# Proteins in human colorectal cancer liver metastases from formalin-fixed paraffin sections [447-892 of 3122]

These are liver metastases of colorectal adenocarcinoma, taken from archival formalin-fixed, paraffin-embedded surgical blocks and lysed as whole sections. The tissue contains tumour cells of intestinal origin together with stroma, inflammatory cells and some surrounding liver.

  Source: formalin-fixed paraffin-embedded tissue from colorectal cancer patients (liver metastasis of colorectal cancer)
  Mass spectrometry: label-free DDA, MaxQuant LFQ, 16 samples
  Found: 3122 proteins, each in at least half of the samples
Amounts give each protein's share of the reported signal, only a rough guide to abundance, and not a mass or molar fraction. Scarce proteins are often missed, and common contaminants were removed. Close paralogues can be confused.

447. TBC1D15; 0.042%
448. CFB; 0.042%
449. VPS35; 0.042%
450. ADH5; 0.042%
451. THBS1; 0.042%
452. RPL19; 0.042%
453. PSAP; 0.042%
454. PPP1CA; 0.042%
455. RPLP2; 0.042%
456. RAB10; 0.041%
457. ARF5; 0.041%
458. CES2; 0.041%
459. SYNCRIP; 0.041%
460. KRT20; 0.041%
461. DDT/DDTL; 0.041%
462. ORM1; 0.041%
463. PRDX4; 0.041%
464. RPL24; 0.041%
465. HNRNPF; 0.041%
466. UGDH; 0.041%
467. COPB1; 0.041%
468. UBE2N; 0.041%
469. ARHGAP1; 0.041%
470. PSMD2; 0.04%
471. EIF2S3/EIF2S3B; 0.04%
472. NPEPPS; 0.04%
473. RPL22; 0.04%
474. ATP6V1A; 0.04%
475. ARF4; 0.04%
476. APEX1; 0.039%
477. MYO1C; 0.039%
478. RPL17; 0.039%
479. ST13/ST13P5/ST13P4; 0.039%
480. ATP5PB; 0.039%
481. IARS2; 0.039%
482. RPL15; 0.039%
483. PAICS; 0.039%
484. DDB1; 0.039%
485. TMSB4X; 0.039%
486. AHSG; 0.039%
487. AIFM1; 0.039%
488. ERO1A; 0.039%
489. ITGA6; 0.039%
490. DBI; 0.039%
491. RALY; 0.039%
492. ABHD14B; 0.039%
493. PRPF8; 0.038%
494. ERP44; 0.038%
495. CRYZ; 0.038%
496. RAP1B/RAP1BL; 0.038%
497. EFEMP1; 0.038%
498. NDRG1; 0.038%
499. PSMB1; 0.038%
500. C9; 0.038%
501. COPB2; 0.038%
502. MDH1; 0.038%
503. SERPING1; 0.038%
504. B2M; 0.038%
505. RPL35A; 0.038%
506. CYB5A; 0.038%
507. PSMA6; 0.038%
508. LGALS3BP; 0.038%
509. SNRNP200; 0.037%
510. HMGB2; 0.037%
511. PSMA7; 0.037%
512. CAPNS1; 0.037%
513. FABP5; 0.037%
514. VDAC2; 0.037%
515. HDLBP; 0.037%
516. CORO1B; 0.037%
517. ITIH2; 0.037%
518. HNRNPUL2; 0.037%
519. ATP5F1C; 0.037%
520. FUBP1; 0.037%
521. NDUFS1; 0.037%
522. RAB1B; 0.036%
523. DLST; 0.036%
524. KHSRP; 0.036%
525. HLA-DRA; 0.036%
526. SFN; 0.036%
527. GPX1; 0.036%
528. RPL11; 0.036%
529. DDX3X; 0.036%
530. EML4; 0.036%
531. PLS3; 0.036%
532. RPL26L1/RPL26; 0.036%
533. THBS2; 0.036%
534. MIF; 0.036%
535. PSMB8; 0.036%
536. ALDH7A1; 0.036%
537. HNRNPH1; 0.036%
538. NAMPT; 0.036%
539. GARS1; 0.036%
540. CTSG; 0.036%
541. CA2; 0.035%
542. COL18A1; 0.035%
543. DKFZp686C15213; 0.035%
544. GCN1; 0.035%
545. COX6C; 0.035%
546. HDGF; 0.035%
547. SRI; 0.035%
548. RPS17; 0.034%
549. GLO1; 0.034%
550. APRT; 0.034%
551. IARS1; 0.034%
552. RAB2A; 0.034%
553. RCN1; 0.034%
554. RPS6; 0.034%
555. CAPN2; 0.034%
556. A1BG; 0.034%
557. THY1; 0.034%
558. ITIH1; 0.034%
559. CYFIP1; 0.034%
560. ITGB1; 0.034%
561. VAT1; 0.034%
562. GART; 0.034%
563. HLA-A; 0.034%
564. MYOF; 0.034%
565. DLD; 0.034%
566. RAB6A/RAB6B; 0.034%
567. PTGES3; 0.034%
568. MAOA; 0.033%
569. APCS; 0.033%
570. TTR; 0.033%
571. FKBP4; 0.033%
572. DNPEP; 0.033%
573. MAOB; 0.033%
574. ADH1C; 0.033%
575. ECH1; 0.033%
576. COL12A1; 0.033%
577. SF3B3; 0.033%
578. UGGT1; 0.033%
579. ALDH18A1; 0.033%
580. CAPZA1; 0.033%
581. SLC4A1; 0.033%
582. COPG1; 0.033%
583. RBMX; 0.033%
584. SUCLG2; 0.032%
585. GATM; 0.032%
586. GSR; 0.032%
587. PARP1; 0.032%
588. RTN4; 0.032%
589. ESYT1; 0.032%
590. PSMD11; 0.032%
591. EIF3B; 0.032%
592. DDX1; 0.032%
593. HNRNPUL1; 0.032%
594. ACAA1; 0.032%
595. DNM2; 0.032%
596. RARS1; 0.032%
597. RNPEP; 0.032%
598. IDH3A; 0.032%
599. DHX15; 0.032%
600. MAN2C1; 0.032%
601. NID1; 0.032%
602. ETHE1; 0.032%
603. APOA4; 0.032%
604. ESD; 0.032%
605. ILK; 0.032%
606. DDX5; 0.032%
607. COL1A1; 0.032%
608. CTNND1; 0.032%
609. PSMA4; 0.032%
610. ACLY; 0.032%
611. LYZ; 0.031%
612. RPL34; 0.031%
613. H2AZ2/H2AZ1; 0.031%
614. POR; 0.031%
615. SEC31A; 0.031%
616. SERPINB6; 0.031%
617. PSMA3; 0.031%
618. RPL9; 0.031%
619. FARSB; 0.031%
620. SCP2; 0.031%
621. CYC1; 0.031%
622. RPL36; 0.031%
623. C4b-binding protein alpha chain (B4E1D8); 0.031%
624. LMNB2; 0.031%
625. YWHAQ; 0.031%
626. PLS1; 0.031%
627. IVD; 0.031%
628. AK3; 0.031%
629. STOM; 0.031%
630. ACY1; 0.031%
631. HSPA4; 0.031%
632. Coronin (B3KN06); 0.03%
633. DSP; 0.03%
634. EIF2S1; 0.03%
635. ACSL5; 0.03%
636. SARS1; 0.03%
637. H1-0; 0.03%
638. LAMC1; 0.03%
639. SEPTIN11; 0.03%
640. EIF4A3; 0.03%
641. SUB1; 0.03%
642. MFAP2; 0.03%
643. MAPK1; 0.03%
644. XPO1; 0.03%
645. formyltetrahydrofolate dehydrogenase (Q59G10); 0.029%
646. CMPK1; 0.029%
647. SERBP1; 0.029%
648. AP2A1; 0.029%
649. FTCD; 0.029%
650. EPB41L2; 0.029%
651. ANP32A; 0.029%
652. AARS1; 0.029%
653. SF3B1; 0.029%
654. COX5A; 0.029%
655. AKR7A3; 0.029%
656. TARS1; 0.029%
657. PDLIM1; 0.029%
658. PSMC5; 0.029%
659. ITIH4; 0.029%
660. EPPK1; 0.028%
661. BCAP31; 0.028%
662. LRP1; 0.028%
663. PCBP2; 0.028%
664. COL4A1; 0.028%
665. PSMC2; 0.028%
666. HUWE1; 0.028%
667. DDAH1; 0.028%
668. SRSF2; 0.028%
669. RPL30; 0.028%
670. LRRC59; 0.028%
671. ARCN1; 0.028%
672. PSMD3; 0.028%
673. FMO3; 0.027%
674. PSMC6; 0.027%
675. AOX1; 0.027%
676. SNRPD1; 0.027%
677. NUCB1; 0.027%
678. MYL12A/MYL12B; 0.027%
679. KIF5B; 0.027%
680. MEMO1; 0.027%
681. EIF4A2; 0.027%
682. EIF3C/EIF3CL; 0.027%
683. ARHGDIB; 0.027%
684. COMT; 0.027%
685. RUVBL2; 0.027%
686. JUP; 0.027%
687. FBLN1; 0.027%
688. EEF1B2; 0.027%
689. G6PD; 0.027%
690. CEACAM6; 0.027%
691. DHX36; 0.027%
692. GGH; 0.027%
693. H6PD; 0.027%
694. FAH; 0.027%
695. RAB14; 0.027%
696. ASAH1; 0.027%
697. TMED9; 0.027%
698. AEBP1; 0.027%
699. SNRPD3; 0.026%
700. GMDS; 0.026%
701. WARS1; 0.026%
702. ACADSB; 0.026%
703. ALDH3A2; 0.026%
704. HP1BP3; 0.026%
705. DSTN; 0.026%
706. CKMT1A; 0.026%
707. RPL35; 0.026%
708. YBX1; 0.026%
709. ACOX1; 0.026%
710. SNRPB/SNRPN; 0.026%
711. NNMT; 0.026%
712. ARPC3; 0.026%
713. LPP; 0.026%
714. ERAP1; 0.026%
715. NAP1L4; 0.026%
716. SSB; 0.026%
717. RPS10; 0.026%
718. PRKAR2A; 0.026%
719. DPEP1; 0.026%
720. SERPINF1; 0.026%
721. CALU; 0.026%
722. PGM2; 0.026%
723. LONP1; 0.026%
724. ATP6V1B2; 0.025%
725. PSMB4; 0.025%
726. FBL; 0.025%
727. CPT2; 0.025%
728. PDXK; 0.025%
729. SLC25A1; 0.025%
730. SRSF3; 0.025%
731. OGN; 0.025%
732. PDLIM5; 0.025%
733. YWHAG; 0.025%
734. G3BP1; 0.025%
735. PDHB; 0.025%
736. LAMP1; 0.025%
737. CPNE1; 0.025%
738. SEPTIN7; 0.024%
739. ACADS; 0.024%
740. COL1A1; 0.024%
741. PSMD1; 0.024%
742. KNG1; 0.024%
743. AKR1B1; 0.024%
744. LMAN1; 0.024%
745. NIBAN2; 0.024%
746. Translationally-controlled tumor protein (Q9NXW1); 0.024%
747. FKBP3; 0.024%
748. PSMA5; 0.024%
749. NDUFA9; 0.024%
750. ELANE; 0.024%
751. QDPR; 0.024%
752. CDC42; 0.024%
753. UBE2V1; 0.024%
754. OLA1; 0.024%
755. HEXB; 0.024%
756. EIF4G1; 0.024%
757. RPL13A/RPL13AP3; 0.024%
758. SUCLG1; 0.024%
759. TMED10; 0.024%
760. PLIN3; 0.024%
761. F13A1; 0.024%
762. OTC; 0.024%
763. C5; 0.023%
764. EFTUD2; 0.023%
765. HIBADH; 0.023%
766. SHMT1; 0.023%
767. DYNLL1; 0.023%
768. CAD; 0.023%
769. DLAT; 0.023%
770. PALLD; 0.023%
771. PCYOX1; 0.023%
772. CPT1A; 0.023%
773. NARS1; 0.023%
774. NSF; 0.023%
775. IQGAP2; 0.023%
776. TBCA; 0.023%
777. MOGS; 0.023%
778. RPS26/RPS26P11; 0.022%
779. RUVBL1; 0.022%
780. HSD17B11; 0.022%
781. HIBCH; 0.022%
782. AGL; 0.022%
783. IPO5; 0.022%
784. EHD2; 0.022%
785. TPD52L2; 0.022%
786. TOMM70; 0.022%
787. LMAN2; 0.022%
788. FERMT3; 0.022%
789. NID2; 0.022%
790. BHMT; 0.022%
791. ANXA7; 0.022%
792. ABHD11; 0.022%
793. PFKP; 0.022%
794. OTUB1; 0.022%
795. PCCA; 0.022%
796. YWHAH; 0.022%
797. ATP5PD; 0.022%
798. PEPD; 0.022%
799. SFXN1; 0.022%
800. NIPSNAP1; 0.022%
801. EIF3L; 0.022%
802. FSCN1; 0.022%
803. EIF3E; 0.022%
804. NAGK; 0.022%
805. PSMD13; 0.022%
806. HSPH1; 0.022%
807. GFUS; 0.022%
808. GSS; 0.021%
809. RPL18A; 0.021%
810. NADK2; 0.021%
811. HSD17B12; 0.021%
812. NUMA1; 0.021%
813. ITGB2; 0.021%
814. TES; 0.021%
815. SF3B2; 0.021%
816. MCCC2; 0.021%
817. FERMT2; 0.021%
818. CSRP1; 0.021%
819. PCBD1; 0.021%
820. GATD3; 0.021%
821. SRSF1; 0.021%
822. IGHG4; 0.021%
823. RPS24; 0.021%
824. Histidine-rich glycoprotein (B2R8I2); 0.021%
825. PSMC4; 0.021%
826. ZYX; 0.021%
827. SSBP1; 0.021%
828. HNRNPAB; 0.021%
829. ME2; 0.021%
830. EHD1; 0.021%
831. ARPC5; 0.021%
832. PHGDH; 0.021%
833. NDUFS2; 0.021%
834. GGT5; 0.021%
835. GPNMB; 0.021%
836. STT3A; 0.021%
837. STRAP; 0.021%
838. KCTD12; 0.021%
839. EIF6; 0.02%
840. PSMA2; 0.02%
841. ACOT9; 0.02%
842. CPNE3; 0.02%
843. SEPTIN9; 0.02%
844. PDHA1; 0.02%
845. CD44; 0.02%
846. LRBA; 0.02%
847. DPP3; 0.02%
848. DCN; 0.02%
849. TUBA4A; 0.02%
850. ACAT2; 0.02%
851. AZU1; 0.02%
852. NDUFV1; 0.02%
853. TMEM43; 0.02%
854. VPS26A; 0.02%
855. SNX2; 0.02%
856. ACOT2; 0.02%
857. PDLIM7; 0.02%
858. EFHD2; 0.02%
859. RPS28; 0.019%
860. C1QB; 0.019%
861. PSMB2; 0.019%
862. RBBP7; 0.019%
863. CTTN; 0.019%
864. SULT2A1; 0.019%
865. GLOD4; 0.019%
866. TSN; 0.019%
867. BDH1; 0.019%
868. CRYL1; 0.019%
869. RCC2; 0.019%
870. RAD23B; 0.019%
871. Mitochondrial dicarboxylate carrier (B4DLN1); 0.019%
872. FBLN2; 0.019%
873. MAPRE1; 0.019%
874. RPS21; 0.019%
875. USP5; 0.019%
876. ALAD; 0.019%
877. ECI1; 0.019%
878. SUCLA2; 0.019%
879. CAPZA2; 0.019%
880. SULT1A4/SULT1A3; 0.019%
881. PSMD6; 0.019%
882. MARS1; 0.019%
883. ACADM; 0.019%
884. SLC12A2; 0.019%
885. COL4A2; 0.019%
886. BUB3; 0.019%
887. GPX3; 0.018%
888. PREP; 0.018%
889. SLC25A24; 0.018%
890. EIF3F; 0.018%
891. TAF15; 0.018%
892. UQCRH; 0.018%